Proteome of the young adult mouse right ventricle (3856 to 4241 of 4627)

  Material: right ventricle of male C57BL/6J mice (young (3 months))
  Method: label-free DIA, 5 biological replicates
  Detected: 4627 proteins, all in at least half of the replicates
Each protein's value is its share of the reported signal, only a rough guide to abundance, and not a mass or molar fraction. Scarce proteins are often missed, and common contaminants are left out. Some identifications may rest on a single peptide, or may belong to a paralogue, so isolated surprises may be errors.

Wdr45b: 3.1 ppm; Mia2: 3 ppm; Cdc73: 3 ppm; Npc1: 3 ppm, seen in 4 of 5; St3gal5: 3 ppm; Spast: 3 ppm; Commd1: 3 ppm, seen in 4 of 5; Mettl15: 3 ppm; Mtfr1: 3 ppm; Mrgprf: 3 ppm, seen in 4 of 5; Ccdc9: 3 ppm; Klhl31: 3 ppm; Fbn2: 3 ppm, seen in 4 of 5; Rcc1l: 3 ppm; Nxn: 3 ppm.
Ormdl2: 3 ppm, seen in 4 of 5; Nxf1: 3 ppm; Ralbp1: 3 ppm; Pex26: 3 ppm; Bcl2l1: 3 ppm; Tmem94: 3 ppm, seen in 4 of 5; Enpp1: 3 ppm; C2cd5: 3 ppm, seen in 3 of 5; Ptpn1: 3 ppm; Cast: 3 ppm; Cd5l: 3 ppm; Ifi204: 3 ppm; Krt18: 3 ppm; Aif1: 3 ppm, seen in 4 of 5; Alpk2: 3 ppm, seen in 4 of 5.
Rxrg: 2.9 ppm; Gdpgp1: 2.9 ppm; Srp14: 2.9 ppm; Pusl1: 2.9 ppm; Mink1: 2.9 ppm, seen in 3 of 5; Tspan2: 2.9 ppm; Brk1: 2.9 ppm; Arl6: 2.9 ppm; Smarce1: 2.9 ppm; Gtpbp4: 2.9 ppm, seen in 4 of 5; Dok7: 2.9 ppm, seen in 4 of 5; Aqr: 2.9 ppm; Ece1: 2.9 ppm; Eif2d: 2.9 ppm; Agtpbp1: 2.9 ppm.
Rbm15: 2.9 ppm; Sarg: 2.9 ppm, seen in 4 of 5; Rab8b: 2.9 ppm; Pik3r4: 2.9 ppm, seen in 3 of 5; Tmod4: 2.9 ppm, seen in 3 of 5; Pcbp4: 2.9 ppm; Kdr: 2.9 ppm, seen in 4 of 5; Irak1: 2.9 ppm; Smarca2: 2.9 ppm, seen in 4 of 5; Sil1: 2.9 ppm; Hspa14: 2.9 ppm; Cfap20: 2.9 ppm, seen in 3 of 5; Rex1bd: 2.9 ppm; Sh3bgrl2: 2.9 ppm, seen in 3 of 5; Vps41: 2.9 ppm.
Mettl13: 2.9 ppm; Selenos: 2.9 ppm; Patl1: 2.9 ppm; Ntn1: 2.8 ppm; Exosc10: 2.8 ppm; Raf1: 2.8 ppm, seen in 4 of 5; Ddx39a: 2.8 ppm, seen in 4 of 5; Man2b1: 2.8 ppm; Arhgap27: 2.8 ppm; Pih1d1: 2.8 ppm, seen in 4 of 5; Ctdsp1: 2.8 ppm, seen in 4 of 5; Ric8a: 2.8 ppm, seen in 3 of 5; Rbp7: 2.8 ppm; Pitpnm2: 2.8 ppm; Dnajb5: 2.8 ppm.
Fhip1b: 2.8 ppm; Pxk: 2.8 ppm; Skic2: 2.8 ppm, seen in 3 of 5; Cpb2: 2.8 ppm; Aspa: 2.8 ppm, seen in 3 of 5; Pex2: 2.8 ppm; Adam17: 2.8 ppm; Myorg: 2.8 ppm, seen in 4 of 5; Luc7l: 2.8 ppm; Iap: 2.8 ppm; Dnajc4: 2.8 ppm, seen in 3 of 5; Nfkb1: 2.8 ppm, seen in 3 of 5; Apbb1: 2.8 ppm; Selenow: 2.8 ppm; Spcs2: 2.8 ppm, seen in 3 of 5.
Syne2: 2.8 ppm; Coq8b: 2.8 ppm, seen in 4 of 5; Foxk2: 2.8 ppm, seen in 3 of 5; Tnfaip2: 2.8 ppm, seen in 3 of 5; Cep170: 2.7 ppm; Triobp: 2.7 ppm; Trim21: 2.7 ppm, seen in 4 of 5; Vma22: 2.7 ppm; Vipas39: 2.7 ppm; Adnp: 2.7 ppm; Arhgap35: 2.7 ppm; Lmf2: 2.7 ppm, seen in 3 of 5; Arhgap26: 2.7 ppm, seen in 4 of 5; Plekho2: 2.7 ppm, seen in 4 of 5; Xrcc1: 2.7 ppm.
Fbxo30: 2.7 ppm; Ca8: 2.7 ppm; Frg1: 2.7 ppm, seen in 3 of 5; Znf326: 2.7 ppm; Ig heavy chain V-III region HPC76 (P01804): 2.7 ppm, seen in 3 of 5; Uvrag: 2.7 ppm, seen in 3 of 5; Zc2hc1a: 2.7 ppm; Cpm: 2.7 ppm; Trmt1: 2.7 ppm; Gtf3c1: 2.7 ppm, seen in 4 of 5; Ralgapa2: 2.7 ppm; Llgl1: 2.7 ppm; Crppa: 2.7 ppm; Akap10: 2.7 ppm, seen in 4 of 5; Phka2: 2.7 ppm.
Ggt5: 2.7 ppm; Cnih4: 2.7 ppm; Zfyve19: 2.7 ppm; Eif2b5: 2.6 ppm, seen in 4 of 5; Pnkd: 2.6 ppm; Ttc12: 2.6 ppm, seen in 4 of 5; Pex12: 2.6 ppm, seen in 3 of 5; Kct2: 2.6 ppm, seen in 4 of 5; Phf11: 2.6 ppm; Rbp4: 2.6 ppm; Sel1l: 2.6 ppm; Fundc1: 2.6 ppm; Mcmbp: 2.6 ppm; Nob1: 2.6 ppm; Tnpo2: 2.6 ppm, seen in 4 of 5.
Arhgap31: 2.6 ppm; Ogfod3: 2.6 ppm, seen in 4 of 5; Ranbp9: 2.6 ppm; Snrk: 2.6 ppm, seen in 4 of 5; Arsb: 2.6 ppm; Arhgap21: 2.6 ppm; F13b: 2.6 ppm; Usp8: 2.6 ppm; Adck5: 2.6 ppm; Shroom3: 2.6 ppm; Dennd5a: 2.6 ppm; Iqgap2: 2.6 ppm, seen in 4 of 5; Gak: 2.6 ppm; Adcy9: 2.6 ppm; Mtrf1: 2.6 ppm, seen in 3 of 5.
Tubgcp2: 2.6 ppm, seen in 4 of 5; Crip1: 2.6 ppm; Mcf2l: 2.6 ppm; Srgap2: 2.6 ppm; Gng2: 2.6 ppm, seen in 3 of 5; Nfic: 2.6 ppm; Arhgef17: 2.6 ppm; Shoc2: 2.5 ppm; Pik3ca: 2.5 ppm, seen in 4 of 5; Tbc1d14: 2.5 ppm; Rbks: 2.5 ppm; Fgd4: 2.5 ppm; Rprd1a: 2.5 ppm; Cnot7: 2.5 ppm; Adamtsl4: 2.5 ppm.
Mrpl9: 2.5 ppm, seen in 3 of 5; Dach2/Dach1: 2.5 ppm, seen in 4 of 5; Exoc6: 2.5 ppm, seen in 3 of 5; Zhx2: 2.5 ppm, seen in 4 of 5; Ppm1l: 2.5 ppm; Neo1: 2.5 ppm; Xrcc6: 2.5 ppm, seen in 4 of 5; Uncharacterized protein C1orf50 homolog (Q5EBG8): 2.5 ppm; Mrps25: 2.5 ppm, seen in 4 of 5; Lsm4: 2.5 ppm, seen in 3 of 5; Lsg1: 2.5 ppm; Ap4b1: 2.5 ppm; Myo6: 2.5 ppm, seen in 4 of 5; Sra1: 2.5 ppm, seen in 3 of 5; Serpina1e: 2.5 ppm, seen in 3 of 5.
Txndc15: 2.5 ppm, seen in 4 of 5; Exosc4: 2.5 ppm; Rchy1: 2.5 ppm, seen in 4 of 5; Eps8: 2.5 ppm; Trim12a: 2.5 ppm; Acsl5: 2.5 ppm, seen in 4 of 5; Rasa3: 2.5 ppm; Vps18: 2.5 ppm; Ddx50: 2.5 ppm; Stxbp5: 2.5 ppm; Tigar: 2.5 ppm, seen in 4 of 5; Eogt: 2.4 ppm; Kcnj5: 2.4 ppm, seen in 4 of 5; Tram1: 2.4 ppm; Man2a1: 2.4 ppm, seen in 3 of 5.
Trmt1l: 2.4 ppm; Gspt2: 2.4 ppm, seen in 3 of 5; Fibp: 2.4 ppm; Nkiras2: 2.4 ppm; Ints1: 2.4 ppm, seen in 4 of 5; Ints11: 2.4 ppm; Myadml2: 2.4 ppm; Clip4: 2.4 ppm, seen in 4 of 5; Sin3a: 2.4 ppm; Plcg2: 2.4 ppm, seen in 4 of 5; Impact: 2.4 ppm, seen in 4 of 5; Tsen34: 2.4 ppm; Pdss2: 2.4 ppm; Prcp: 2.4 ppm, seen in 4 of 5; Tnrc6b: 2.4 ppm.
C9orf72: 2.4 ppm, seen in 4 of 5; Plscr4: 2.4 ppm, seen in 3 of 5; Ptdss2: 2.4 ppm; Rbm28: 2.4 ppm; Ikbkb: 2.4 ppm; Ifit3: 2.4 ppm; Vps37c: 2.4 ppm; Ppp1r14a: 2.4 ppm; Golga7: 2.4 ppm, seen in 4 of 5; P3h1: 2.4 ppm; Maged1: 2.4 ppm; Thap11: 2.4 ppm; Noa1: 2.3 ppm; Hykk: 2.3 ppm; Atp9a: 2.3 ppm.
Tanc1: 2.3 ppm; Nasp: 2.3 ppm; Syap1: 2.3 ppm; Abhd4: 2.3 ppm; Mtrf1l: 2.3 ppm, seen in 4 of 5; Parn: 2.3 ppm, seen in 4 of 5; Zer1: 2.3 ppm, seen in 4 of 5; Cdk11b: 2.3 ppm, seen in 3 of 5; Npl: 2.3 ppm; Snx21: 2.3 ppm, seen in 4 of 5; Cep68: 2.3 ppm; Lrch1: 2.3 ppm; Slc41a3: 2.3 ppm; Ubqln4: 2.3 ppm, seen in 4 of 5; Sh2d4a: 2.3 ppm, seen in 4 of 5.
Mttp: 2.3 ppm, seen in 3 of 5; Rprd2: 2.3 ppm; Nxt2/Nxt1: 2.3 ppm, seen in 3 of 5; Ptp4a2: 2.3 ppm, seen in 3 of 5; Rtf1: 2.3 ppm, seen in 4 of 5; Pds5a: 2.3 ppm; Lyplal1: 2.3 ppm, seen in 4 of 5; Habp4: 2.3 ppm, seen in 4 of 5; Ldlrap1: 2.3 ppm; Lifr: 2.3 ppm; Nans: 2.3 ppm; Dab2ip: 2.3 ppm; Man1b1: 2.2 ppm; Frmd8: 2.2 ppm; Osbpl6: 2.2 ppm.
Cnot11: 2.2 ppm; Fhod1: 2.2 ppm, seen in 3 of 5; Ppfibp2: 2.2 ppm; Wwp1: 2.2 ppm, seen in 4 of 5; Stat5b: 2.2 ppm, seen in 4 of 5; Ifih1: 2.2 ppm; C2: 2.2 ppm, seen in 3 of 5; Rgl2: 2.2 ppm, seen in 4 of 5; Gimap1: 2.2 ppm; Tpmt: 2.2 ppm; Rps6ka5: 2.2 ppm; Gtpbp6: 2.2 ppm; Arhgap10: 2.2 ppm; Rapgef2: 2.2 ppm, seen in 4 of 5; Irf3: 2.2 ppm.
Srsf9: 2.2 ppm; Ctsl: 2.2 ppm; Ocrl: 2.2 ppm; Rmdn2: 2.2 ppm; Chid1: 2.2 ppm; Bltp2: 2.2 ppm; Mboat7: 2.2 ppm; Chm: 2.2 ppm; Fuom: 2.2 ppm; Pxn: 2.2 ppm, seen in 3 of 5; Tfeb: 2.2 ppm; Sptlc2: 2.2 ppm; Lsm7: 2.2 ppm, seen in 3 of 5; Ssbp2: 2.2 ppm, seen in 3 of 5; P2ry1: 2.2 ppm, seen in 4 of 5.
Cggbp1: 2.2 ppm, seen in 3 of 5; Lipt1: 2.2 ppm; Rcsd1: 2.2 ppm; Stard10: 2.2 ppm; Mfsd3: 2.2 ppm; Ctif: 2.2 ppm; Zfr: 2.2 ppm; Tnik: 2.1 ppm, seen in 4 of 5; Arhgef10l: 2.1 ppm; Aspscr1: 2.1 ppm; Rhog: 2.1 ppm; Paxbp1: 2.1 ppm, seen in 4 of 5; Atp1a3: 2.1 ppm, seen in 4 of 5; Ankrd40: 2.1 ppm, seen in 3 of 5; Leng1: 2.1 ppm, seen in 3 of 5.
Stx2: 2.1 ppm, seen in 3 of 5; Hdac5: 2.1 ppm; Ints6: 2.1 ppm; Ano6: 2.1 ppm, seen in 4 of 5; Dgkz: 2.1 ppm; Pde4dip: 2.1 ppm; Rbx1: 2.1 ppm, seen in 3 of 5; Aebp1: 2.1 ppm; Trmt112: 2.1 ppm; Zc3h15: 2.1 ppm, seen in 4 of 5; Gimap8: 2.1 ppm; Rbms2: 2.1 ppm, seen in 4 of 5; Pip5k1c: 2.1 ppm, seen in 4 of 5; Mpp7: 2.1 ppm, seen in 3 of 5; Map3k4: 2.1 ppm.
Bcas2: 2.1 ppm, seen in 3 of 5; Calcrl: 2.1 ppm, seen in 3 of 5; Cox18: 2.1 ppm, seen in 3 of 5; Anapc7: 2.1 ppm, seen in 3 of 5; Lrsam1: 2.1 ppm, seen in 4 of 5; Anapc4: 2.1 ppm; Cemip2: 2.1 ppm; Cog3: 2.1 ppm; Snx8: 2.1 ppm; Myh1: 2.1 ppm, seen in 3 of 5; Ptpn6: 2.1 ppm; Tmem245: 2.1 ppm; Asb15: 2.1 ppm; Tor1a: 2 ppm, seen in 4 of 5; Tmem63a: 2 ppm, seen in 4 of 5.
Jmjd6: 2 ppm, seen in 4 of 5; Dyrk1a: 2 ppm; Jmy: 2 ppm; Mrpl30: 2 ppm; Mmp2: 2 ppm, seen in 3 of 5; Nedd4l: 2 ppm, seen in 3 of 5; Ccser2: 2 ppm, seen in 3 of 5; Ppp3cb: 2 ppm, seen in 3 of 5; Wdcp: 2 ppm; Cenpa: 2 ppm; Adpgk: 2 ppm, seen in 3 of 5; Xrcc5: 2 ppm, seen in 3 of 5; Stx16: 2 ppm; Smcr8: 2 ppm; Bche: 2 ppm, seen in 3 of 5.
Ndc1: 2 ppm, seen in 4 of 5; Atp5mc1: 2 ppm; Ppp1r21: 2 ppm; Arhgap5: 2 ppm, seen in 3 of 5; Rnf166: 2 ppm; Ahctf1: 2 ppm, seen in 3 of 5; App: 2 ppm, seen in 3 of 5; Wdr47: 2 ppm; Agap3: 2 ppm; Synaptic plasticity regulator PANTS (Q3U595): 1.9 ppm, seen in 4 of 5; Ptprg: 1.9 ppm; Micu3: 1.9 ppm, seen in 4 of 5; Becn1: 1.9 ppm; Ddx47: 1.9 ppm, seen in 3 of 5; Ncald: 1.9 ppm, seen in 3 of 5.
Ankrd44: 1.9 ppm; Crybg3: 1.9 ppm; Evl: 1.9 ppm; Dock7: 1.9 ppm, seen in 4 of 5; Txlna: 1.9 ppm, seen in 3 of 5; Rad21: 1.9 ppm, seen in 3 of 5; Nagpa: 1.9 ppm, seen in 4 of 5; Jcad: 1.9 ppm; Sugp2: 1.9 ppm, seen in 3 of 5; Cyb5r4: 1.9 ppm, seen in 4 of 5; Ptgs1: 1.9 ppm; Pip5k1a: 1.9 ppm, seen in 4 of 5; Rbfa: 1.9 ppm, seen in 4 of 5; Rabgef1: 1.9 ppm, seen in 3 of 5; Kif16b: 1.9 ppm.
Rbsn: 1.9 ppm, seen in 4 of 5; Xpnpep2: 1.9 ppm, seen in 4 of 5; Mocs2: 1.9 ppm, seen in 3 of 5; Abcg2: 1.9 ppm; Rnf214: 1.9 ppm; Tle5: 1.9 ppm; Dpp7: 1.9 ppm; Ctnnal1: 1.9 ppm; Fez2: 1.9 ppm, seen in 4 of 5; Sfxn1: 1.9 ppm; Ddx18: 1.9 ppm, seen in 3 of 5.